**MCP (Major capsid protein), Human herpesvirus 1**

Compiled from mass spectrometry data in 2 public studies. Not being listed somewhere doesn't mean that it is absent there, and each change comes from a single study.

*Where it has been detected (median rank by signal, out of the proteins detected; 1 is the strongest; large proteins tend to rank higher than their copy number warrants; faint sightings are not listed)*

- monocyte-derived mature dendritic cells (Homo sapiens with Human alphaherpesvirus 1) — no. 440 of 3900 (1 study)
- mature monocyte-derived dendritic cells (Homo sapiens with human herpesvirus 1) — no. 440 of 3800 (1 study)
- mature monocyte-derived dendritic cells (Homo sapiens with human herpesvirus 2) — no. 760 of 3800 (1 study)
- monocyte-derived mature dendritic cells (Homo sapiens with Human alphaherpesvirus 2) — no. 790 of 3900 (1 study)
- iPSC-derived neurons (Homo sapiens with Human alphaherpesvirus 1) — no. 1600 of 8400 (1 study)

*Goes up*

- human iPSC-derived (KOLF2.1J) neurons differentiated for 21 days; HSV-1 (MOI 0.1, 5 days) vs mock infection: 24× (n=3)
- human iPSC-derived (KOLF2.1J) neurons differentiated for 21 days; HSV-1 (MOI 1, 5 days) vs mock infection: 35× (n=3)
- human iPSC-derived (KOLF2.1J) neurons differentiated for 21 days; HSV-1 (MOI 5, 5 days) vs mock infection: 30× (n=3)
- monocyte-derived mature dendritic cells generated in culture from human blood; HSV-1 infection (16 h) vs mock infection: 120× (n=3)
- monocyte-derived mature dendritic cells generated in culture from human blood; HSV-2 infection (16 h) vs mock infection: 70× (n=3)